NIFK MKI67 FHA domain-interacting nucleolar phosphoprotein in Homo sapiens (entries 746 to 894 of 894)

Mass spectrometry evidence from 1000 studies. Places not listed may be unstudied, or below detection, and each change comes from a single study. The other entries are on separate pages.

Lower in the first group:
  DON plus prostratin vs untreated [human U937 promonocytic cells]: 1.3x (n=3)
  aging vs control [human WI-38 fibroblast cells]: 1.7x

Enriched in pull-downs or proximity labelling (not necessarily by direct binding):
  anti-SND1 pull-down vs IgG, uninfected cells [co-immunoprecipitations from human A549-ACE2 cells]: 2.6x (n=2)
  StcE E447D pull-down vs unenriched lysate [StcE E447D mucin pull-downs from human Capan-2 pancreatic cancer cell lysate vs human Capan-2 pancreatic cancer cell lysate]: 13x (n=3)
  TCL1A antibody pull-down vs IgG isotype control [immunoprecipitates from human chronic lymphocytic leukemia cells vs immunoprecipitates from human B-cell lysates]: quantified only in CLL TCL1A IP (n=3)
  Nsp1 pull-down vs control pull-down [affinity purifications from human cells expressing SARS-CoV-2 Nsp1]: quantified only in Nsp1 (n=3)
  GFP-ELOF1 pull-down vs GFP alone, after UV [GFP pull-downs from chromatin-enriched fractions of human cells]: quantified only in ELOF1 UV (n=4)
  mutant GFP-ELOF1 pull-down vs GFP alone, untreated [GFP pull-downs from chromatin-enriched fractions of human cells]: quantified only in ELOF1 mutant (n=4)
  mutant GFP-ELOF1 pull-down vs GFP alone, after UV [GFP pull-downs from chromatin-enriched fractions of human cells]: quantified only in ELOF1 mutant UV (n=4)
  GFP-TAF2-IDR pull-down vs control pull-down [anti-GFP pull-downs from human cultured cells]: 2.6x (n=4)
  guanidine-extracted ECM-enriched fraction vs tissue lysis buffer soluble fraction [engineered vascular tissues (fibrin-based 3D hydrogels) from primary human aortic smooth muscle cells, deglycosylated]: 10x (n=7)
  ADAR1 p110 wild-type bait vs GFP control bait, interferon treated [tagged-bait pull-downs from human Flp-In T-REx 293 cells]: 22x (n=3)
  ADAR1 p150 wild-type bait vs GFP control bait, interferon treated [tagged-bait pull-downs from human Flp-In T-REx 293 cells]: 18x (n=3)
  SRBD1-HA pull-down vs parental cells without HA tag [anti-HA pull-downs from formaldehyde-crosslinked human HAP1 cells]: 3x (n=4)
  DDX5 IP vs IgG IP, mock-infected [anti-DDX5 immunoprecipitates from human HCT116 cells]: quantified only in Mock DDX5 (n=2)
  DDX5 IP vs IgG IP, SINV-infected [anti-DDX5 immunoprecipitates from human HCT116 cells]: quantified only in SINV DDX5 (n=3)
  anti-IGF2BP3 pull-down vs control IgG, DMSO vehicle [anti-IGF2BP3 or control IgG immunoprecipitates from human HCT116 cells]: 32x (n=3)
  anti-IGF2BP3 pull-down vs control IgG, tunicamycin [anti-IGF2BP3 or control IgG immunoprecipitates from human HCT116 cells]: 20x (n=3)
  anti-IGF2BP3 pull-down with RNase wash vs control IgG, DMSO vehicle [anti-IGF2BP3 or control IgG immunoprecipitates from human HCT116 cells]: 51x (n=3)
  UTP4-GFP pull-down vs control [anti-GFP pull-downs from human HCT116 cells]: 6.5x (n=3)
  RPS3A-GFP pull-down vs untagged control [anti-GFP pull-downs from human HCT116 cells]: 2.5x (n=3)
  TSR1-GFP pull-down vs untagged control [anti-GFP pull-downs from human HCT116 cells]: 2.5x (n=3)
  GTPBP4-GFP pull-down vs untagged control [GFP-trap pull-downs from human HCT116 cells]: 3x (n=3)
  ZCCHC4-GFP pull-down vs GFP alone [anti-GFP pull-downs from human HEK293 cells expressing ZCCHC4-GFP vs anti-GFP pull-downs from human HEK293 cells expressing GFP]: 4x (n=6)
  MafB-transfected anti-MafB pull-down vs control pull-down [anti-MafB immunoprecipitates from human HEK-293 cells]: quantified only in MafB (n=3)
  wild-type FUBI-eS30-StHA pull-down vs HASt-GFP pull-down [StrepTactin pull-downs from human HEK293 Flp-In T-REx cells]: quantified only in FUBI-eS30 WT (n=3)
  G73,74A FUBI-eS30-StHA pull-down vs HASt-GFP pull-down [StrepTactin pull-downs from human HEK293 Flp-In T-REx cells]: quantified only in G73,74A mutant (n=3)
  full-length RNPS1-UltraID vs NLS-UltraID control [streptavidin pull-downs of biotinylated proteins from human HEK293 Flp-In T-REx cells expressing Myc-UltraID constructs]: quantified only in RNPS1 full-length (n=4)
  AMP-Rlig1 pull-down vs bead control, unstressed cells [pull-downs with recombinant AMP-Rlig1 from lysates of human HEK293 Rlig1-knockout cells vs pull-downs with beads alone from lysates of human HEK293 Rlig1-knockout cells]: quantified only in AMP-Rlig1 (n=3)
  K57A-Rlig1 pull-down vs bead control, unstressed cells [pull-downs with recombinant K57A-Rlig1 from lysates of human HEK293 Rlig1-knockout cells vs pull-downs with beads alone from lysates of human HEK293 Rlig1-knockout cells]: quantified only in K57A-Rlig1 (n=3)
  Flag-GNL3 pull-down vs Flag vector control pull-down [anti-Flag pull-downs from human HEK293 cells stably expressing Flag vector or Flag-GNL3]: quantified only in Flag-GNL3 (n=3)
  ZBTB7A-GFP pull-down vs GFP alone [anti-GFP chromatin pull-downs from human HEK293T cells with doxycycline-induced GFP-tagged protein]: quantified only in ZBTB7A-GFP (n=2)
  Strep-Nsp8 (with Nsp7) pull-down vs mock-transfected control pull-down [Strep pull-downs from human HEK293T cells]: 2.9x (n=3)
  FLAG-SpCas9 wild type pull-down vs FLAG empty vector [anti-FLAG pull-downs from human HEK293T cells]: 6.7x (n=3)
  FLAG-SpCas9 EAAE mutant pull-down vs FLAG empty vector [anti-FLAG pull-downs from human HEK293T cells]: 3.9x (n=2)
  K1 anti-dsRNA antibody pull-down vs control, after RNase T1 treatment [anti-dsRNA antibody pull-downs from RNase T1-treated human HEK293T cell lysate]: quantified only in K1 antibody (n=4)
  anti-DCAF1 pull-down vs IgG pull-down, VPR08 (300)-treated cells [immunoprecipitates from human JJN3 myeloma cells]: quantified only in DCAF1 VPR08 300 (n=3)
  ERα-Flag BAR without doxycycline vs with doxycycline (ERα-Flag silenced) [anti-Flag BAR pull-downs from human MCF7-Tet-Off cells with inducible ERα-Flag]: 3x (n=3)
  EVI1 IP vs IgG IP, in 4x PLDLS cells [anti-EVI1 immunoprecipitates from nuclear lysates of human MUTZ3 cells vs IgG control immunoprecipitates from nuclear lysates of human MUTZ3 cells]: quantified only in EVI1 IP PLDLS (n=3)
  poly(I:C) vs poly(C) [nucleic acid affinity pull-downs from lysates of human THP-1 cells]: 4.6x (n=4)
  GFP-FAM111A wild type with doxycycline vs no doxycycline [GFP-Trap pull-downs from human U2OS cells with doxycycline-inducible GFP-FAM111 constructs]: 3.4x (n=3)
  TurboID-Δ133p53β pull-down vs TurboID alone [streptavidin pull-downs from human U2OS Flp-In T-REx cells expressing TurboID fusions, induced with tetracycline for 24 h]: quantified only in Δ133p53β (n=3)
  TurboID-Δ40p53α pull-down vs TurboID alone [streptavidin pull-downs from human U2OS Flp-In T-REx cells expressing TurboID fusions, induced with tetracycline for 24 h]: quantified only in Δ40p53α (n=3)
  ARID1A antibody pull-down vs IgG control [anti-ARID1A co-immunoprecipitations from human UROtsa urothelial cells]: 6.4x (n=3)

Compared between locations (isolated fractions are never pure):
  embryonal carcinoma cells vs foreskin fibroblasts [Homo sapiens]: 2.3x higher (n=3)
  CAF secretome vs colorectal cancer cell secretome [Homo sapiens culture medium]: 1.4x lower (n=9)
  cancer-associated fibroblasts vs cancer cell lines [Homo sapiens]: 2x lower (n=3)
  nucleus vs cytosol, resting cells [Homo sapiens CD4+ T cells]: 2.1x higher (n=3)
  nucleus vs cytoplasm in mock-infected cells [Homo sapiens cultured cells]: 130x higher (n=4)
  FOXJ1-positive vs FOXJ1-negative epithelium [laser-microdissected epithelial cells from human fallopian tube lesions and high-grade serous carcinoma]: 1.5x lower (n=25)
  fibroblasts vs embryonic stem cells [Homo sapiens]: 1.8x lower (n=3)
  foreskin fibroblasts vs H9 embryonic stem cells [Homo sapiens]: 1.6x lower (n=3)
  foreskin fibroblasts vs HS980 embryonic stem cells [Homo sapiens]: 1.7x lower (n=3)
  nuclear vs cytoplasmic fraction, mock-infected [Homo sapiens foreskin fibroblasts]: 43x higher (n=3)
  nuclear fraction vs cytoplasmic fraction [Homo sapiens HEK293F cells]: 9.5x higher (n=4)
  microsomes vs cell lysate [human HEK293T cells expressing cleavable epitope-tagged REEP5]: 3.5x higher (n=3)
  microsomes vs cell lysate [human HEK293T cells expressing cleavable epitope-tagged SEC61b]: 2.4x higher (n=3)
  hepatic stellate cells vs hepatocytes [Homo sapiens]: 4.5x higher (n=3)
  HepG2 cells vs PH5CH hepatocytes [Homo sapiens]: 1.7x higher (n=3)
  HT-29 cells vs iPSCs [Homo sapiens]: 1.3x higher (n=3)
  HUVECs vs iPSCs [Homo sapiens]: 2.4x lower (n=3)
  neurites vs somata, wild-type ZNF804A [Homo sapiens iPSC-derived cortical neurons]: 2.6x lower (n=5)
  KURAMOCHI vs OVSAHO cells [Homo sapiens]: 2.1x lower (n=6)
  KURAMOCHI vs NIHOVCAR3 cells [Homo sapiens]: 1.9x lower (n=6)
  extracellular vesicle fraction vs soluble factor fraction [serum-free conditioned medium of human MRC5 lung fibroblasts]: 12x higher (n=5)
  nucleus vs whole cell input [human neural stem cells]: 2.3x higher (n=4)
  nucleus vs cytosol [human neural stem cells]: 2.3x higher (n=4)
  hSYN1::dTomato+ neurons vs SOX2::EGFP+ progenitors at day 60 [Homo sapiens]: 1.3x lower (n=3)
  PC3 vs 22RV1 cells, both vehicle controls in full medium [Homo sapiens]: 2.5x higher (n=2)
  RKO cells vs iPSCs [Homo sapiens]: 1.9x higher (n=3)
  small membrane-bound remnants vs cell lysate [human SW620 colorectal cancer cells]: quantified only in SW620 lysate (n=3)

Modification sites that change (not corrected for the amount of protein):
  S218 phosphorylation (Q9BYG3): HBSS starvation (1 h) vs fed DMEM [human A549 cells]: 1.6x lower (n=6)
  S218 phosphorylation (Q9BYG3): 30 min anti-IgM stimulation vs unstimulated, both with DMSO solvent [human BL-2 Burkitt lymphoma cells]: 1.4x lower (n=2)
  S218 phosphorylation (Q9BYG3): 10% serum (10 min) vs untreated [human cardiac myocytes (HCM) in culture]: 3x higher (n=4)
  S218 phosphorylation (Q9BYG3): cisplatin for 24 h vs untreated, V5 control cells [human OVCAR5 ovarian cancer cells]: 7.9x lower (n=4)
  S218 phosphorylation (Q9BYG3): cisplatin for 24 h vs untreated, V5-CT45 cells [human OVCAR5 ovarian cancer cells]: 6.3x lower (n=4)
  S218 phosphorylation (Q9BYG3): copanlisib plus subasumstat (24 h) vs vehicle control (24 h) [human pancreatic ductal adenocarcinoma cells]: 1.7x lower (n=3)
  S218 phosphorylation (Q9BYG3): LB-100 (4 µM, 12 h) vs untreated [human SW-480 colorectal adenocarcinoma cells]: 6.2x higher (n=4)
  S230 phosphorylation (Q9BYG3): hypoxia and glucose deprivation vs normoxia and glucose-replete [human 5637 bladder cancer cells]: quantified only in 5637 normoxia (n=3)
  S230 phosphorylation (Q9BYG3): Salmonella infection (30 min) vs uninfected [human HCT116 cells]: 1.8x lower (n=3)
  S230 phosphorylation (Q9BYG3): Salmonella infection (2 h) vs uninfected [human HCT116 cells]: 2.4x lower (n=3)
  S230 phosphorylation (Q9BYG3): vvDD-IL2 vaccinia virus infection vs mock [human PANC-1 pancreatic carcinoma cells]: 1.3x lower (n=4)
  S230 phosphorylation (Q9BYG3): LB-100 (4 µM, 12 h) vs untreated [human SW-480 colorectal adenocarcinoma cells]: 3.3x higher (n=4)
  S230 phosphorylation (Q9BYG3): 10 µM ALGERNON (72 h) vs untreated [human U251 glioblastoma cells]: 2.1x higher (n=4)
  S247 phosphorylation (Q9BYG3): SARS-CoV-2 infection (24 h) vs mock [human A549-ACE2 cells]: 1.7x higher (n=3)
  S247 phosphorylation (Q9BYG3): 10% serum (10 min) vs untreated [human BT-474 cells]: 5.6x higher (n=4)
  S247 phosphorylation (Q9BYG3): 10% serum (10 min) vs untreated [human cardiac myocytes (HCM) in culture]: 4.9x higher (n=4)
  S247 phosphorylation (Q9BYG3): 10% serum (10 min) vs untreated [human DLD-1 cells]: 5.4x higher (n=4)
  S247 phosphorylation (Q9BYG3): 10% serum (10 min) vs untreated [human HaCaT cells]: 5.3x higher (n=4)
  S247 phosphorylation (Q9BYG3): Salmonella infection (30 min) vs uninfected [human HCT116 cells]: 2.8x higher (n=3)
  S247 phosphorylation (Q9BYG3): Salmonella infection for 2 h vs 30 min [human HCT116 cells]: 2x lower (n=3)
  S247 phosphorylation (Q9BYG3): monkeypox virus infection (24 h) vs mock [human foreskin fibroblast HFF-1 cells]: quantified only in MPXV 24 h (n=5)
  S247 phosphorylation (Q9BYG3): 10% serum (10 min) vs untreated [human MIA PaCa-2 cells]: 2.4x higher (n=4)
  S247 phosphorylation (Q9BYG3): 10% serum (10 min) vs untreated [human ML-1 cells]: 3.6x higher (n=4)
  S247 phosphorylation (Q9BYG3): z-VAD-FMK added to carfilzomib vs carfilzomib alone [human MM.1S multiple myeloma cells]: 2.2x higher (n=3)
  S247 phosphorylation (Q9BYG3): cisplatin for 24 h vs untreated, V5-CT45 cells [human OVCAR5 ovarian cancer cells]: 1.6x lower (n=4)
  S247 phosphorylation (Q9BYG3): MRTX1257 (72 h) vs DMSO [human SW837 colorectal cancer cells]: 2.2x lower (n=4)
  T220 phosphorylation (Q9BYG3): 30 min anti-IgM stimulation vs unstimulated, both with DMSO solvent [human BL-2 Burkitt lymphoma cells]: 1.7x lower (n=2)
  T223 phosphorylation (Q9BYG3): hypoxia and glucose deprivation vs normoxia and glucose-replete [human 5637 bladder cancer cells]: 3x lower (n=3)
  T223 phosphorylation (Q9BYG3): 30 min anti-IgM stimulation vs unstimulated, both with DMSO solvent [human BL-2 Burkitt lymphoma cells]: 1.7x lower (n=2)
  T223 phosphorylation (Q9BYG3): MRTX1257 (24 h) vs DMSO [human NCI-H358 lung cancer cells]: 3.3x lower (n=4)
  T223 phosphorylation (Q9BYG3): Salmonella infection (30 min) vs uninfected [human HCT116 cells]: 2.1x lower (n=3)
  T223 phosphorylation (Q9BYG3): Salmonella infection (2 h) vs uninfected [human HCT116 cells]: 1.9x lower (n=3)
  T223 phosphorylation (Q9BYG3): 10% serum (10 min) vs untreated [human HepG2 cells]: 1.9x lower (n=4)
  T223 phosphorylation (Q9BYG3): cardiac progenitor cell EVs (30 min) vs PBS [human HMEC-1 microvascular endothelial cells]: 1.6x higher (n=3)
  T223 phosphorylation (Q9BYG3): calcium ionophore-derived EVs (30 min) vs PBS [human HMEC-1 microvascular endothelial cells]: 1.5x higher (n=3)
  T223 phosphorylation (Q9BYG3): MRTX1257 (24 h) vs DMSO [human MIA PaCa-2 pancreatic cancer cells]: 2.6x lower (n=4)
  T223 phosphorylation (Q9BYG3): cisplatin for 24 h vs untreated, V5 control cells [human OVCAR5 ovarian cancer cells]: 2.5x lower (n=4)
  T223 phosphorylation (Q9BYG3): vvDD-IL2 vaccinia virus infection vs mock [human PANC-1 pancreatic carcinoma cells]: 1.8x lower (n=4)
  T223 phosphorylation (Q9BYG3): copanlisib (24 h) vs vehicle control (24 h) [human pancreatic ductal adenocarcinoma cells]: 2.3x lower (n=3)
  T223 phosphorylation (Q9BYG3): copanlisib plus subasumstat (24 h) vs vehicle control (24 h) [human pancreatic ductal adenocarcinoma cells]: 2.1x lower (n=3)
  T223 phosphorylation (Q9BYG3): USP7 inhibitor (2 h) vs untreated [human retinal pigment epithelial cells]: 1.5x lower (n=3)
  T223 phosphorylation (Q9BYG3): USP7 inhibitor (4 h) vs untreated [human retinal pigment epithelial cells]: 2x lower (n=2)
  T223 phosphorylation (Q9BYG3): okadaic acid vs untreated [human retinal pigment epithelial cells]: 1.5x lower (n=3)
  T223 phosphorylation (Q9BYG3): DYRK1B-SFB overexpression (doxycycline, 36 h) vs DYRK1B control line [human RPE1 epithelial cells]: 2.9x lower (n=2)
  T223 phosphorylation (Q9BYG3): DYRK1A(WT)-SFB overexpression vs parental [human RPE-1 retinal pigment epithelial cells]: 3.4x lower (n=4)
  T223 phosphorylation (Q9BYG3): kinase-dead DYRK1A(K188R)-SFB vs wild-type DYRK1A-SFB overexpression [human RPE-1 retinal pigment epithelial cells]: 5.1x higher (n=4)
  T223 phosphorylation (Q9BYG3): 4 days vs 0 min of differentiation [human pluripotent stem cells differentiating into cerebral organoids]: 1.9x lower (n=4)
  T223 phosphorylation (Q9BYG3): 8 days vs 0 min of differentiation [human pluripotent stem cells differentiating into cerebral organoids]: 2.1x lower (n=4)
  T223 phosphorylation (Q9BYG3): MRTX1257 (24 h) vs DMSO [human SW837 colorectal cancer cells]: 1.9x lower (n=4)
  T223 phosphorylation (Q9BYG3): MRTX1257 (72 h) vs DMSO [human SW837 colorectal cancer cells]: 1.7x lower (n=4)
  T223 phosphorylation (Q9BYG3): lipid-tethered Siglec-9 glycopolypeptide vs vehicle, both with LPS for 5 min [CMAS knockout THP-1 macrophages stimulated with LPS]: 1.4x lower (n=3)
  T223 phosphorylation (Q9BYG3): ionizing irradiation vs untreated, RNA-Bee lysis [human U2OS osteosarcoma cells]: 1.6x lower (n=3)
  T234 phosphorylation (Q9BYG3): hypoxia and glucose deprivation vs normoxia and glucose-replete [human 5637 bladder cancer cells]: 4.3x lower (n=3)
  T234 phosphorylation (Q9BYG3): MRTX1257 (24 h) vs DMSO [human NCI-H358 lung cancer cells]: 1.8x lower (n=4)
  T234 phosphorylation (Q9BYG3): MRTX1257 (24 h) vs DMSO [human MIA PaCa-2 pancreatic cancer cells]: 1.5x lower (n=4)
  T234 phosphorylation (Q9BYG3): vvDD-IL2 vaccinia virus infection vs mock [human PANC-1 pancreatic carcinoma cells]: 1.3x lower (n=4)
  T234 phosphorylation (Q9BYG3): DYRK1B-SFB overexpression (doxycycline, 36 h) vs DYRK1B control line [human RPE1 epithelial cells]: 2.6x lower (n=2)
  T234 phosphorylation (Q9BYG3): DYRK1A(WT)-SFB overexpression vs parental [human RPE-1 retinal pigment epithelial cells]: 3.7x lower (n=4)
  T234 phosphorylation (Q9BYG3): kinase-dead DYRK1A(K188R)-SFB vs wild-type DYRK1A-SFB overexpression [human RPE-1 retinal pigment epithelial cells]: 3.2x higher (n=4)
  T234 and/or T238 phosphorylation (Q9BYG3): USP7 inhibitor (4 h) vs untreated [human retinal pigment epithelial cells]: 1.4x higher (n=2)
  T234 and/or T238 phosphorylation (Q9BYG3): 10 µM ALGERNON (72 h) vs untreated [human U251 glioblastoma cells]: 1.9x higher (n=4)
  T238 phosphorylation (Q9BYG3): hypoxia and glucose deprivation vs normoxia and glucose-replete [human 5637 bladder cancer cells]: 4.8x lower (n=3)
  T238 phosphorylation (Q9BYG3): 10% serum (10 min) vs untreated [human cardiac myocytes (HCM) in culture]: 5.7x higher (n=4)
  T238 phosphorylation (Q9BYG3): MRTX1257 (24 h) vs DMSO [human MIA PaCa-2 pancreatic cancer cells]: 1.3x lower (n=4)
  T238 phosphorylation (Q9BYG3): 10% serum (10 min) vs untreated [human ML-1 cells]: 3.2x higher (n=4)
  T238 phosphorylation (Q9BYG3): cisplatin for 24 h vs untreated, V5-CT45 cells [human OVCAR5 ovarian cancer cells]: 2.4x higher (n=4)
  T238 phosphorylation (Q9BYG3): vvDD-IL2 vaccinia virus infection vs mock [human PANC-1 pancreatic carcinoma cells]: 1.3x lower (n=4)
  T238 phosphorylation (Q9BYG3): DYRK1B-SFB overexpression (doxycycline, 36 h) vs DYRK1B control line [human RPE1 epithelial cells]: 1.7x lower (n=2)
  T238 phosphorylation (Q9BYG3): DYRK1A(WT)-SFB overexpression vs parental [human RPE-1 retinal pigment epithelial cells]: 2.6x lower (n=4)
  T238 phosphorylation (Q9BYG3): kinase-dead DYRK1A(K188R)-SFB vs wild-type DYRK1A-SFB overexpression [human RPE-1 retinal pigment epithelial cells]: 2.3x higher (n=4)
  T279 phosphorylation (Q9BYG3): 30 min anti-IgM stimulation vs unstimulated, both with DMSO solvent [human BL-2 Burkitt lymphoma cells]: 3.2x lower (n=2)
  T279 phosphorylation (Q9BYG3): MRTX1257 (24 h) vs DMSO [human NCI-H358 lung cancer cells]: 1.5x lower (n=4)
  T279 phosphorylation (Q9BYG3): MRTX1257 (24 h) vs DMSO [human MIA PaCa-2 pancreatic cancer cells]: 1.8x lower (n=4)
  T279 phosphorylation (Q9BYG3): kinase-dead DYRK1A(K188R)-SFB vs wild-type DYRK1A-SFB overexpression [human RPE-1 retinal pigment epithelial cells]: 2.6x higher (n=4)
  T279 phosphorylation (Q9BYG3): 4 days vs 0 min of differentiation [human pluripotent stem cells differentiating into cerebral organoids]: 1.3x lower (n=4)
  T279 phosphorylation (Q9BYG3): 8 days vs 0 min of differentiation [human pluripotent stem cells differentiating into cerebral organoids]: 1.7x lower (n=4)
  T279 phosphorylation (Q9BYG3): LB-100 (4 µM, 12 h) vs untreated [human SW-480 colorectal adenocarcinoma cells]: 3.5x higher (n=4)
  T281 phosphorylation (Q9BYG3): 30 min anti-IgM stimulation vs unstimulated, both with DMSO solvent [human BL-2 Burkitt lymphoma cells]: 3.8x lower (n=2)